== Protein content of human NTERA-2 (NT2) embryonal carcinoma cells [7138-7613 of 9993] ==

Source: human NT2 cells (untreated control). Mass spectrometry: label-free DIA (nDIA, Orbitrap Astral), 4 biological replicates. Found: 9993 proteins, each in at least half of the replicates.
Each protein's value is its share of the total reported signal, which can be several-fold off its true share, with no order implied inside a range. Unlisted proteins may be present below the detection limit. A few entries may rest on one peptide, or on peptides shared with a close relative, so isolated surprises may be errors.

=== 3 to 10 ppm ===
symbol	protein_id	name
AADAT	Q8N5Z0	Kynurenine/alpha-aminoadipate aminotransferase, mitochondrial
ABCG2	Q9UNQ0	Broad substrate specificity ATP-binding cassette transporter ABCG2
ABTB2	Q8N961	Ankyrin repeat and BTB/POZ domain-containing protein 2
ACACB	O00763	Acetyl-CoA carboxylase 2
ACHE	P22303	Acetylcholinesterase
ACTMAP	Q5BKX5	Actin maturation protease
ACVR2A	P27037	Activin receptor type-2A
ADAMTS2	O95450	A disintegrin and metalloproteinase with thrombospondin motifs 2
ADARB1	P78563	Double-stranded RNA-specific editase 1
AFF1	P51825	AF4/FMR2 family member 1
AGFG2	O95081	Arf-GAP domain and FG repeat-containing protein 2
AGPAT1	Q99943	1-acyl-sn-glycerol-3-phosphate acyltransferase alpha
AGPAT4	Q9NRZ5	1-acyl-sn-glycerol-3-phosphate acyltransferase delta
AKAP11	Q9UKA4	A-kinase anchor protein 11
AKIRIN1	Q9H9L7	Akirin-1
AKIRIN2	Q53H80	Akirin-2
ALKBH3	Q96Q83	Alpha-ketoglutarate-dependent dioxygenase alkB homolog 3
ALPI	P09923	Intestinal-type alkaline phosphatase
ALPP	P05187	Alkaline phosphatase, placental type
ANAPC15	P60006	Anaphase-promoting complex subunit 15
ANKRD10	Q9NXR5	Ankyrin repeat domain-containing protein 10
ANKRD50	Q9ULJ7	Ankyrin repeat domain-containing protein 50
AP5S1	Q9NUS5	AP-5 complex subunit sigma-1
AP5Z1	O43299	AP-5 complex subunit zeta-1
APBA3	O96018	Amyloid-beta A4 precursor protein-binding family A member 3
APBB2	Q92870	Amyloid beta precursor protein binding family B member 2
ARF1	P84077	ADP-ribosylation factor 1
ARHGAP11A	Q6P4F7	Rho GTPase-activating protein 11A
ARHGAP19	Q14CB8	Rho GTPase-activating protein 19
ARHGAP26	Q9UNA1	Rho GTPase-activating protein 26
ARHGAP27	Q6ZUM4	Rho GTPase-activating protein 27
ARHGEF26	Q96DR7	Rho guanine nucleotide exchange factor 26
ARHGEF9	O43307	Rho guanine nucleotide exchange factor 9
ARL4C	P56559	ADP-ribosylation factor-like protein 4C
ARMCX5	Q6P1M9	Armadillo repeat-containing X-linked protein 5
ASB7	Q9H672	Ankyrin repeat and SOCS box protein 7
ATAT1	Q5SQI0	Alpha-tubulin N-acetyltransferase 1
ATCAY	Q86WG3	Caytaxin
ATF2	P15336	Cyclic AMP-dependent transcription factor ATF-2
ATF7	P17544	Cyclic AMP-dependent transcription factor ATF-7
ATG4C	Q96DT6	Cysteine protease ATG4C
ATP6V1C2	Q8NEY4	V-type proton ATPase subunit C 2
ATP8B2	P98198	Phospholipid-transporting ATPase ID
B3GLCT	Q6Y288	Beta-1,3-glucosyltransferase
B3GNT7	Q8NFL0	UDP-GlcNAc:betaGal beta-1,3-N-acetylglucosaminyltransferase 7
B4GALT5	O43286	Beta-1,4-galactosyltransferase 5
BBS4	Q96RK4	BBSome complex member BBS4
BICRA	Q9NZM4	BRD4-interacting chromatin-remodeling complex-associated protein
BLOC1S4	Q9NUP1	Biogenesis of lysosome-related organelles complex 1 subunit 4
BLZF1	Q9H2G9	Golgin-45
BMERB1	Q96MC5	bMERB domain-containing protein 1
BNIP2	Q12982	BCL2/adenovirus E1B 19 kDa protein-interacting protein 2
BRF2	Q9HAW0	Transcription factor IIIB 50 kDa subunit
BTG3	Q14201	Protein BTG3
C19orf47	Q8N9M1	Uncharacterized protein C19orf47
C1orf159	Q96HA4	Uncharacterized protein C1orf159
C1orf226	A1L170	Uncharacterized protein C1orf226
C1orf43	Q9BWL3	Protein C1orf43
C2CD4C	Q8TF44	C2 calcium-dependent domain-containing protein 4C
C6orf120	Q7Z4R8	UPF0669 protein C6orf120
C6orf132	Q5T0Z8	Uncharacterized protein C6orf132
CA12	O43570	Carbonic anhydrase 12
CACNA2D2	Q9NY47	Voltage-dependent calcium channel subunit alpha-2/delta-2
CADM3	Q8N126	Cell adhesion molecule 3
CADPS	Q9ULU8	Calcium-dependent secretion activator 1
CALML5	Q9NZT1	Calmodulin-like protein 5
CASP9	P55211	Caspase-9
CCDC102A	Q96A19	Coiled-coil domain-containing protein 102A
CCDC106	Q9BWC9	Coiled-coil domain-containing protein 106
CCDC32	Q9BV29	Coiled-coil domain-containing protein 32
CCN2	P29279	CCN family member 2
CCNL2	Q96S94	Cyclin-L2
CD99L2	Q8TCZ2	CD99 antigen-like protein 2
CDH11	P55287	Cadherin-11
CDH24	Q86UP0	Cadherin-24
CDKN2A	P42771	Cyclin-dependent kinase inhibitor 2A
CEBPB	P17676	CCAAT/enhancer-binding protein beta
CELSR1	Q9NYQ6	Cadherin EGF LAG seven-pass G-type receptor 1
CENPI	Q92674	Centromere protein I
CEP85L	Q5SZL2	Centrosomal protein of 85 kDa-like
CETN3	O15182	Centrin-3
CHD6	Q8TD26	Chromodomain-helicase-DNA-binding protein 6
CLCN3	P51790	H(+)/Cl(-) exchange transporter 3
CLGN	O14967	Calmegin
CLMP	Q9H6B4	CXADR-like membrane protein
CNEP1R1	Q8N9A8	Nuclear envelope phosphatase-regulatory subunit 1
CNKSR1	Q969H4	Connector enhancer of kinase suppressor of ras 1
CNTNAP3	Q9BZ76	Contactin-associated protein-like 3
COQ10B	Q9H8M1	Coenzyme Q-binding protein COQ10 homolog B, mitochondrial
COQ4	Q9Y3A0	Ubiquinone biosynthesis protein COQ4 homolog, mitochondrial
CPEB1	Q9BZB8	Cytoplasmic polyadenylation element-binding protein 1
CTDSPL	O15194	CTD small phosphatase-like protein
CTSV	O60911	Cathepsin L2
CUL7	Q14999	Cullin-7
CUL9	Q8IWT3	Cullin-9
CYB561D2	O14569	Transmembrane reductase CYB561D2
CYBRD1	Q53TN4	Plasma membrane ascorbate-dependent reductase CYBRD1
CYP4X1	Q8N118	Cytochrome P450 4X1
CYP4Z1	Q86W10	Cytochrome P450 4Z1
CYTH3	O43739	Cytohesin-3
DBF4	Q9UBU7	Protein DBF4 homolog A
DBNDD1	Q9H9R9	Dysbindin domain-containing protein 1
DCAF10	Q5QP82	DDB1- and CUL4-associated factor 10
DCLRE1B	Q9H816	5' exonuclease Apollo
DEGS1	O15121	Sphingolipid delta(4)-desaturase DES1
DENND6A	Q8IWF6	Protein DENND6A
DFFB	O76075	DNA fragmentation factor subunit beta
DGAT1	O75907	Diacylglycerol O-acyltransferase 1
DIRAS1	O95057	GTP-binding protein Di-Ras1
DIS3L	Q8TF46	DIS3-like exonuclease 1
DNAJC1	Q96KC8	DnaJ homolog subfamily C member 1
DNAJC14	Q6Y2X3	DnaJ homolog subfamily C member 14
DOCK8	Q8NF50	Dedicator of cytokinesis protein 8
DOT1L	Q8TEK3	Histone-lysine N-methyltransferase, H3 lysine-79 specific
DPH7	Q9BTV6	Diphthine methyltransferase
DPP8	Q6V1X1	Dipeptidyl peptidase 8
DTWD2	Q8NBA8	tRNA-uridine aminocarboxypropyltransferase 2
DYNLT2B	Q8WW35	Dynein light chain Tctex-type protein 2B
EAPP	Q56P03	E2F-associated phosphoprotein
EEF1AKMT4	P0DPD7	EEF1A lysine methyltransferase 4
EFCAB14	O75071	EF-hand calcium-binding domain-containing protein 14
ENC1	O14682	Ectoderm-neural cortex protein 1
ENPP4	Q9Y6X5	Bis(5'-adenosyl)-triphosphatase ENPP4
EPB41L4B	Q9H329	Band 4.1-like protein 4B
EPC2	Q52LR7	Enhancer of polycomb homolog 2
ERRFI1	Q9UJM3	ERBB receptor feedback inhibitor 1
ETFRF1	Q6IPR1	Electron transfer flavoprotein regulatory factor 1
EZH1	Q92800	Histone-lysine N-methyltransferase EZH1
F3	P13726	Tissue factor
FADS3	Q9Y5Q0	Fatty acid desaturase 3
FAM174B	Q3ZCQ3	Membrane protein FAM174B
FAM234B	A2RU67	Protein FAM234B
FAM76A	Q8TAV0	Protein FAM76A
FAM89B	Q8N5H3	Leucine repeat adapter protein 25
FANCG	O15287	Fanconi anemia group G protein
FBXO17	Q96EF6	F-box only protein 17
FBXW11	Q9UKB1	F-box/WD repeat-containing protein 11
FCHSD2	O94868	F-BAR and double SH3 domains protein 2
FDX2	Q6P4F2	Ferredoxin-2, mitochondrial
FEM1B	Q9UK73	Protein fem-1 homolog B
FHOD3	Q2V2M9	FH1/FH2 domain-containing protein 3
FKRP	Q9H9S5	Ribitol 5-phosphate transferase FKRP
FOXM1	Q08050	Forkhead box protein M1
FOXRED2	Q8IWF2	FAD-dependent oxidoreductase domain-containing protein 2
FRAS1	Q86XX4	Extracellular matrix organizing protein FRAS1
FREM2	Q5SZK8	FRAS1-related extracellular matrix protein 2
FZR1	Q9UM11	Fizzy-related protein homolog
GATAD1	Q8WUU5	GATA zinc finger domain-containing protein 1
GCAT	O75600	2-amino-3-ketobutyrate coenzyme A ligase, mitochondrial
GDPGP1	Q6ZNW5	GDP-D-glucose phosphorylase 1
GFRA1	P56159	GDNF family receptor alpha-1
GHDC	Q8N2G8	GH3 domain-containing protein
GJC1	P36383	Gap junction gamma-1 protein
GK5	Q6ZS86	Glycerol kinase 5
GKAP1	Q5VSY0	G kinase-anchoring protein 1
GPR180	Q86V85	Integral membrane protein GPR180
GRIP1	Q9Y3R0	Glutamate receptor-interacting protein 1
GRK6	P43250	G protein-coupled receptor kinase 6
GTF2H5	Q6ZYL4	General transcription factor IIH subunit 5
GTF2IRD1	Q9UHL9	General transcription factor II-I repeat domain-containing protein 1
GZF1	Q9H116	GDNF-inducible zinc finger protein 1
H2BC18/H2BC9	Q5QNW6	Histone H2B type 2-F
HABP4	Q5JVS0	Intracellular hyaluronan-binding protein 4
HAUS7	Q99871	HAUS augmin-like complex subunit 7
HEMK1	Q9Y5R4	MTRF1L release factor glutamine methyltransferase
HENMT1	Q5T8I9	Small RNA 2'-O-methyltransferase
HMCN1	Q96RW7	Hemicentin-1
HNMT	P50135	Histamine N-methyltransferase
HSPB8	Q9UJY1	Heat shock protein beta-8
HSPBAP1	Q96EW2	HSPB1-associated protein 1
ICA1	Q05084	Islet cell autoantigen 1
IFI16	Q16666	Gamma-interferon-inducible protein 16
IFNGR1	P15260	Interferon gamma receptor 1
IFT22	Q9H7X7	Intraflagellar transport protein 22 homolog
IFT46	Q9NQC8	Intraflagellar transport protein 46 homolog
IFT52	Q9Y366	Intraflagellar transport protein 52 homolog
IFT88	Q13099	Intraflagellar transport protein 88 homolog
INAVA	Q3KP66	Innate immunity activator protein
ING3	Q9NXR8	Inhibitor of growth protein 3
ING4	Q9UNL4	Inhibitor of growth protein 4
ING5	Q8WYH8	Inhibitor of growth protein 5
INO80E	Q8NBZ0	INO80 complex subunit E
IPP	Q9Y573	Actin-binding protein IPP
ITM2A	O43736	Integral membrane protein 2A
JADE2	Q9NQC1	E3 ubiquitin-protein ligase Jade-2
JADE3	Q92613	Protein Jade-3
JARID2	Q92833	Protein Jumonji
JCAD	Q9P266	Junctional cadherin 5-associated protein
KAT6B	Q8WYB5	Histone acetyltransferase KAT6B
KCTD6	Q8NC69	BTB/POZ domain-containing protein KCTD6
KHNYN	O15037	Protein KHNYN
KIAA1191	Q96A73	Putative monooxygenase p33MONOX
KIF18A	Q8NI77	Kinesin-like protein KIF18A
KIF28P	B7ZC32	Kinesin-like protein KIF28P
KLHL26	Q53HC5	Kelch-like protein 26
KLHL36	Q8N4N3	Kelch-like protein 36
KLHL4	Q9C0H6	Kelch-like protein 4
KRT3	P12035	Keratin, type II cytoskeletal 3
L3HYPDH	Q96EM0	Trans-3-hydroxy-L-proline dehydratase
LATS1	O95835	Serine/threonine-protein kinase LATS1
LBH	Q53QV2	Protein LBH
LDB2	O43679	LIM domain-binding protein 2
LIG4	P49917	DNA ligase 4
LOXL3	P58215	Lysyl oxidase homolog 3
LRIG1	Q96JA1	Leucine-rich repeats and immunoglobulin-like domains protein 1
LRP10	Q7Z4F1	Low-density lipoprotein receptor-related protein 10
LRRC8C	Q8TDW0	Volume-regulated anion channel subunit LRRC8C
LTO1	Q8WV07	Protein LTO1 homolog
LYSMD1	Q96S90	LysM and putative peptidoglycan-binding domain-containing protein 1
MACROD1	Q9BQ69	ADP-ribose glycohydrolase MACROD1
MAGEH1	Q9H213	Melanoma-associated antigen H1
MAMDC2	Q7Z304	MAM domain-containing protein 2
MAN1A2	O60476	Mannosyl-oligosaccharide 1,2-alpha-mannosidase IB
MANBAL	Q9NQG1	Protein MANBAL
MAP1A	P78559	Microtubule-associated protein 1A
MAP3K1	Q13233	Mitogen-activated protein kinase kinase kinase 1
MAPK12	P53778	Mitogen-activated protein kinase 12
MARK4	Q96L34	MAP/microtubule affinity-regulating kinase 4
MBD1	Q9UIS9	Methyl-CpG-binding domain protein 1
MBOAT2	Q6ZWT7	Membrane-bound glycerophospholipid O-acyltransferase 2
MBTPS1	Q14703	Membrane-bound transcription factor site-1 protease
MCM8	Q9UJA3	DNA helicase MCM8
MCM9	Q9NXL9	DNA helicase MCM9
MED21	Q13503	Mediator of RNA polymerase II transcription subunit 21
MERTK	Q12866	Tyrosine-protein kinase Mer
METAP1D	Q6UB28	Methionine aminopeptidase 1D, mitochondrial
METTL2A	Q96IZ6	tRNA N(3)-cytidine methyltransferase METTL2A
MEX3B	Q6ZN04	RNA-binding protein MEX3B
MINDY2	Q8NBR6	Ubiquitin carboxyl-terminal hydrolase MINDY-2
MINDY4	Q4G0A6	Probable ubiquitin carboxyl-terminal hydrolase MINDY-4
MKRN1	Q9UHC7	E3 ubiquitin-protein ligase makorin-1
MMP24OS	A0A0U1RRL7	Protein MMP24OS
MNT	Q99583	Max-binding protein MNT
MON1B	Q7L1V2	Vacuolar fusion protein MON1 homolog B
MRC2	Q9UBG0	C-type mannose receptor 2
MRPL32	Q9BYC8	Large ribosomal subunit protein bL32m
MSL2	Q9HCI7	E3 ubiquitin-protein ligase MSL2
MSL3	Q8N5Y2	MSL complex subunit 3
MSRA	Q9UJ68	Mitochondrial peptide methionine sulfoxide reductase
MT-CYB	P00156	Cytochrome b
MTFR2	Q6P444	Mitochondrial fission regulator 2
MTNAP1	Q9BSJ5	Mitochondrial nucleoid-associated protein 1
MTSS2	Q765P7	Protein MTSS 2
MVB12B	Q9H7P6	Multivesicular body subunit 12B
MYH1	P12882	Myosin-1
MYO1G	B0I1T2	Unconventional myosin-Ig
MYO5C	Q9NQX4	Unconventional myosin-Vc
MYORG	Q6NSJ0	Myogenesis-regulating glycosidase
NAA80	Q93015	N-alpha-acetyltransferase 80
NACC2	Q96BF6	Nucleus accumbens-associated protein 2
NAGPA	Q9UK23	N-acetylglucosamine-1-phosphodiester alpha-N-acetylglucosaminidase
NANP	Q8TBE9	N-acylneuraminate-9-phosphatase
NAP1L5	Q96NT1	Nucleosome assembly protein 1-like 5
NATD1	Q8N6N6	Protein NATD1
NBEAL1	Q6ZS30	Neurobeachin-like protein 1
NCBP2AS2	Q69YL0	Protein NCBP2AS2
NDST1	P52848	Bifunctional heparan sulfate N-deacetylase/N-sulfotransferase 1
NDUFS6	O75380	NADH dehydrogenase [ubiquinone] iron-sulfur protein 6, mitochondrial
NEBL	O76041	Nebulette
NEGR1	Q7Z3B1	Neuronal growth regulator 1
NGFR	P08138	Tumor necrosis factor receptor superfamily member 16
NKAPD1	Q6ZUT1	Uncharacterized protein NKAPD1
NLGN4X	Q8N0W4	Neuroligin-4, X-linked
NOL3	O60936	Nucleolar protein 3
NOTCH3	Q9UM47	Neurogenic locus notch homolog protein 3
NPHP3	Q7Z494	Nephrocystin-3
NSUN3	Q9H649	tRNA (cytosine(34)-C(5))-methyltransferase, mitochondrial
NUBPL	Q8TB37	Iron-sulfur cluster transfer protein NUBPL
ODF2	Q5BJF6	Outer dense fiber protein 2
OLFML3	Q9NRN5	Olfactomedin-like protein 3
OPLAH	O14841	5-oxoprolinase
OSTM1	Q86WC4	Osteopetrosis-associated transmembrane protein 1
PABIR2	Q7Z309	PABIR family member 2
PAGR1	Q9BTK6	PAXIP1-associated glutamate-rich protein 1
PAIP2B	Q9ULR5	Polyadenylate-binding protein-interacting protein 2B
PARP16	Q8N5Y8	Protein mono-ADP-ribosyltransferase PARP16
PCDHA6	Q9UN73	Protocadherin alpha-6
PCDHB2	Q9Y5E7	Protocadherin beta-2
PCDHB5	Q9Y5E4	Protocadherin beta-5
PCDHGA11	Q9Y5H2	Protocadherin gamma-A11
PCOLCE	Q15113	Procollagen C-endopeptidase enhancer 1
PDE3B	Q13370	cGMP-inhibited 3',5'-cyclic phosphodiesterase 3B
PDK2	Q15119	[Pyruvate dehydrogenase (acetyl-transferring)] kinase isozyme 2, mitochondrial
PDPN	Q86YL7	Podoplanin
PDSS1	Q5T2R2	All trans-polyprenyl-diphosphate synthase PDSS1
PEAK1	Q9H792	Inactive tyrosine-protein kinase PEAK1
PEX6	Q13608	Peroxisomal ATPase PEX6
PGBD5	Q8N414	PiggyBac transposable element-derived protein 5
PGGHG	Q32M88	Protein-glucosylgalactosylhydroxylysine glucosidase
PGS1	Q32NB8	CDP-diacylglycerol--glycerol-3-phosphate 3-phosphatidyltransferase, mitochondrial
PHF13	Q86YI8	PHD finger protein 13
PHF20L1	A8MW92	PHD finger protein 20-like protein 1
PHLDA1	Q8WV24	Pleckstrin homology-like domain family A member 1
PHLPP1	O60346	PH domain leucine-rich repeat-containing protein phosphatase 1
PIAS3	Q9Y6X2	E3 SUMO-protein ligase PIAS3
PICK1	Q9NRD5	PRKCA-binding protein
PIWIL2	Q8TC59	Piwi-like protein 2
PJA1	Q8NG27	E3 ubiquitin-protein ligase Praja-1
PKN3	Q6P5Z2	Serine/threonine-protein kinase N3
PLCL2	Q9UPR0	Inactive phospholipase C-like protein 2
PLEKHA8	Q96JA3	Pleckstrin homology domain-containing family A member 8
PLEKHG2	Q9H7P9	Pleckstrin homology domain-containing family G member 2
PLTP	P55058	Phospholipid transfer protein
PM20D2	Q8IYS1	Xaa-Arg dipeptidase
PNPLA2	Q96AD5	Patatin-like phospholipase domain-containing protein 2
PPP1R12B	O60237	Protein phosphatase 1 regulatory subunit 12B
PPP1R1A	Q13522	Protein phosphatase 1 regulatory subunit 1A
PPP1R37	O75864	Protein phosphatase 1 regulatory subunit 37
PPP2CB	P62714	Serine/threonine-protein phosphatase 2A catalytic subunit beta isoform
PRKD3	O94806	Serine/threonine-protein kinase D3
PRMT6	Q96LA8	Protein arginine N-methyltransferase 6
PSMB8	P28062	Proteasome subunit beta type-8
RAB2B	Q8WUD1	Ras-related protein Rab-2B
RAB32	Q13637	Ras-related protein Rab-32
RAB37	Q96AX2	Ras-related protein Rab-37
RAB38	P57729	Ras-related protein Rab-38
RAB39A	Q14964	Ras-related protein Rab-39A
RABGAP1L	Q5R372	Rab GTPase-activating protein 1-like
RAC2	P15153	Ras-related C3 botulinum toxin substrate 2
RAD51C	O43502	DNA repair protein RAD51 homolog 3
RAD54L	Q92698	DNA repair and recombination protein RAD54-like
RAI1	Q7Z5J4	Retinoic acid-induced protein 1
RASGRF2	O14827	Ras-specific guanine nucleotide-releasing factor 2
RAVER2	Q9HCJ3	Ribonucleoprotein PTB-binding 2
RBM23	Q86U06	Probable RNA-binding protein 23
RBM41	Q96IZ5	RNA-binding protein 41
RCAN1	P53805	Calcipressin-1
RCAN3	Q9UKA8	Calcipressin-3
REEP2	Q9BRK0	Receptor expression-enhancing protein 2
RESF1	Q9HCM1	Retroelement silencing factor 1
RFLNB	Q8N5W9	Refilin-B
RFTN1	Q14699	Raftlin
RFXAP	O00287	Regulatory factor X-associated protein
RGPD5	Q99666	RANBP2-like and GRIP domain-containing protein 5/6
RGS22	Q8NE09	Regulator of G-protein signaling 22
RIPOR2	Q9Y4F9	Rho family-interacting cell polarization regulator 2
RNF41	Q9H4P4	E3 ubiquitin-protein ligase NRDP1
RPP14	O95059	Ribonuclease P protein subunit p14
RPS6KC1	Q96S38	Ribosomal protein S6 kinase delta-1
RRAGA	Q7L523	Ras-related GTP-binding protein A
RUSC1	Q9BVN2	AP-4 complex accessory subunit RUSC1
RWDD2B	P57060	RWD domain-containing protein 2B
SBF1	O95248	Myotubularin-related protein 5
SCAMP4	Q969E2	Secretory carrier-associated membrane protein 4
SDHAF3	Q9NRP4	Succinate dehydrogenase assembly factor 3, mitochondrial
SDHD	O14521	Succinate dehydrogenase [ubiquinone] cytochrome b small subunit, mitochondrial
SEMA6A	Q9H2E6	Semaphorin-6A
SEPTIN12	Q8IYM1	Septin-12
SERINC1	Q9NRX5	Serine incorporator 1
SESTD1	Q86VW0	SEC14 domain and spectrin repeat-containing protein 1
SETD5	Q9C0A6	Histone-lysine N-methyltransferase SETD5
SGCE	O43556	Epsilon-sarcoglycan
SH3BP5L	Q7L8J4	SH3 domain-binding protein 5-like
SH3RF1	Q7Z6J0	E3 ubiquitin-protein ligase SH3RF1
SHARPIN	Q9H0F6	Sharpin
SIAH1	Q8IUQ4	E3 ubiquitin-protein ligase SIAH1
SIDT2	Q8NBJ9	SID1 transmembrane family member 2
SIRT2	Q8IXJ6	NAD-dependent protein deacetylase sirtuin-2
SKIL	P12757	Ski-like protein
SLAIN1	Q8ND83	SLAIN motif-containing protein 1
SLC12A5	Q9H2X9	Solute carrier family 12 member 5
SLC12A8	A0AV02	Solute carrier family 12 member 8
SLC16A2	P36021	Monocarboxylate transporter 8
SLC19A1	P41440	Reduced folate transporter
SLC19A3	Q9BZV2	Thiamine transporter 2
SLC20A2	Q08357	Sodium-dependent phosphate transporter 2
SLC22A17	Q8WUG5	Solute carrier family 22 member 17
SLC25A40	Q8TBP6	Mitochondrial glutathione transporter SLC25A40
SLC29A3	Q9BZD2	Equilibrative nucleoside transporter 3
SLC2A8	Q9NY64	Solute carrier family 2, facilitated glucose transporter member 8
SLC36A4	Q6YBV0	Neutral amino acid uniporter 4
SLC39A11	Q8N1S5	Zinc transporter ZIP11
SLC6A15	Q9H2J7	Sodium-dependent neutral amino acid transporter B(0)AT2
SLC6A8	P48029	Sodium- and chloride-dependent creatine transporter 1
SLC7A6OS	Q96CW6	Probable RNA polymerase II nuclear localization protein SLC7A6OS
SLFN5	Q08AF3	Schlafen family member 5
SMARCA2	P51531	SWI/SNF-related matrix-associated actin-dependent regulator of chromatin subfamily A member 2
SMIM19	Q96E16	Small integral membrane protein 19
SMIM8	Q96KF7	Small integral membrane protein 8
SMYD4	Q8IYR2	Protein-lysine N-methyltransferase SMYD4
SNRK	Q9NRH2	SNF-related serine/threonine-protein kinase
SNRPB	P14678	Small nuclear ribonucleoprotein-associated proteins B and B'
SNX19	Q92543	Sorting nexin-19
SORBS1	Q9BX66	Sorbin and SH3 domain-containing protein 1
SPAG1	Q07617	Sperm-associated antigen 1
SPRY1	O43609	Protein sprouty homolog 1
SRF	P11831	Serum response factor
SSH2	Q76I76	Protein phosphatase Slingshot homolog 2
ST13P5	Q8NFI4	Putative protein FAM10A5
ST14	Q9Y5Y6	Suppressor of tumorigenicity 14 protein
STARD4	Q96DR4	StAR-related lipid transfer protein 4
STIM2	Q9P246	Stromal interaction molecule 2
STK17B	O94768	Serine/threonine-protein kinase 17B
STK33	Q9BYT3	Serine/threonine-protein kinase 33
SUOX	P51687	Sulfite oxidase, mitochondrial
SUV39H2	Q9H5I1	Histone-lysine N-methyltransferase SUV39H2
TADA2B	Q86TJ2	Transcriptional adapter 2-beta
TAP2	Q03519	Antigen peptide transporter 2
TATDN2	Q93075	3'-5' RNA nuclease TATDN2
TBC1D25	Q3MII6	TBC1 domain family member 25
TCEAL2	Q9H3H9	Transcription elongation factor A protein-like 2
TCF7L1	Q9HCS4	Transcription factor 7-like 1
TDG	Q13569	G/T mismatch-specific thymine DNA glycosylase
TDRD15	B5MCY1	Tudor domain-containing protein 15
TEAD4	Q15561	Transcriptional enhancer factor TEF-3
TECPR2	O15040	Tectonin beta-propeller repeat-containing protein 2
TFAP2C	Q92754	Transcription factor AP-2 gamma
TFPT	P0C1Z6	TCF3 fusion partner
THSD4	Q6ZMP0	Thrombospondin type-1 domain-containing protein 4
TIMM10B	Q9Y5J6	Mitochondrial import inner membrane translocase subunit Tim10 B
TLCD1	Q96CP7	TLC domain-containing protein 1
TMEM131L	A2VDJ0	Transmembrane protein 131-like
TMEM132B	Q14DG7	Transmembrane protein 132B
TMEM218	A2RU14	Transmembrane protein 218
TMEM231	Q9H6L2	Transmembrane protein 231
TNFAIP8L1	Q8WVP5	Tumor necrosis factor alpha-induced protein 8-like protein 1
TNFRSF10A	O00220	Tumor necrosis factor receptor superfamily member 10A
TOMM40L	Q969M1	Mitochondrial import receptor subunit TOM40B
TPCN1	Q9ULQ1	Two pore channel protein 1
TRANK1	O15050	TPR and ankyrin repeat-containing protein 1
TRAPPC9	Q96Q05	Trafficking protein particle complex subunit 9
TRIM13	O60858	E3 ubiquitin-protein ligase TRIM13
TRIM6	Q9C030	Tripartite motif-containing protein 6
TRIM9	Q9C026	E3 ubiquitin-protein ligase TRIM9
TRO	Q12816	Trophinin
TRPM7	Q96QT4	Transient receptor potential cation channel subfamily M member 7
TTC9	Q92623	Tetratricopeptide repeat protein 9A
TUBB8	Q3ZCM7	Tubulin beta-8 chain
TUBGCP6	Q96RT7	Gamma-tubulin complex component 6
TUFT1	Q9NNX1	Tuftelin
TUSC3	Q13454	Dolichyl-diphosphooligosaccharide--protein glycosyltransferase subunit TUSC3
UBE2J2	Q8N2K1	Ubiquitin-conjugating enzyme E2 J2
UBE3B	Q7Z3V4	Ubiquitin-protein ligase E3B
UBOX5	O94941	RING finger protein 37
UEVLD	Q8IX04	Ubiquitin-conjugating enzyme E2 variant 3
ULK1	O75385	Serine/threonine-protein kinase ULK1
UNC119	Q13432	Protein unc-119 homolog A
UNC13A	Q9UPW8	Protein unc-13 homolog A
UPF3A	Q9H1J1	Regulator of nonsense transcripts 3A
UPRT	Q96BW1	Uracil phosphoribosyltransferase homolog
VASN	Q6EMK4	Vasorin
VKORC1	Q9BQB6	Vitamin K epoxide reductase complex subunit 1
VPS54	Q9P1Q0	Vacuolar protein sorting-associated protein 54
VWDE	Q8N2E2	von Willebrand factor D and EGF domain-containing protein
WASHC2C	Q9Y4E1	WASH complex subunit 2C
WDR19	Q8NEZ3	WD repeat-containing protein 19
WDR24	Q96S15	GATOR2 complex protein WDR24
WNK3	Q9BYP7	Serine/threonine-protein kinase WNK3
WWC2	Q6AWC2	Protein WWC2
WWOX	Q9NZC7	WW domain-containing oxidoreductase
YIPF2	Q9BWQ6	Protein YIPF2
YY1AP1	Q9H869	YY1-associated protein 1
ZBTB12	Q9Y330	Zinc finger and BTB domain-containing protein 12
ZBTB14	O43829	Zinc finger and BTB domain-containing protein 14
ZBTB17	Q13105	Zinc finger and BTB domain-containing protein 17
ZBTB21	Q9ULJ3	Zinc finger and BTB domain-containing protein 21
ZBTB39	O15060	Zinc finger and BTB domain-containing protein 39
ZBTB43	O43298	Zinc finger and BTB domain-containing protein 43
ZBTB9	Q96C00	Zinc finger and BTB domain-containing protein 9
ZC3H12C	Q9C0D7	Probable ribonuclease ZC3H12C
ZC3H12D	A2A288	Probable ribonuclease ZC3H12D
ZCCHC7	Q8N3Z6	Zinc finger CCHC domain-containing protein 7
ZDHHC17	Q8IUH5	Palmitoyltransferase ZDHHC17
ZFYVE26	Q68DK2	Zinc finger FYVE domain-containing protein 26
ZKSCAN8	Q15776	Zinc finger protein with KRAB and SCAN domains 8
ZMIZ1	Q9ULJ6	Zinc finger MIZ domain-containing protein 1
ZMYND19	Q96E35	Zinc finger MYND domain-containing protein 19
ZNF131	P52739	Zinc finger protein 131
ZNF428	Q96B54	Zinc finger protein 428
ZNF483	Q8TF39	Zinc finger protein 483
ZNF511	Q8NB15	Zinc finger protein 511
ZNF580	Q9UK33	Zinc finger protein 580
ZNF703	Q9H7S9	Zinc finger protein 703
ZNF850	A8MQ14	Zinc finger protein 850
ZSWIM8	A7E2V4	Zinc finger SWIM domain-containing protein 8
ZZZ3	Q8IYH5	ZZ-type zinc finger-containing protein 3